KPNA4 (Importin subunit alpha) in Macaca fascicularis

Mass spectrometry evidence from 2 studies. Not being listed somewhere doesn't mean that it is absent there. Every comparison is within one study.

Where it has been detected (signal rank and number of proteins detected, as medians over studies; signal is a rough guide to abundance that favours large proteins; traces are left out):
- cerebral cortex — no. 1200 of 5300 (1 study)
- spinal cord — no. 1300 of 5200 (1 study)
- liver — no. 2600 of 4300 (1 study)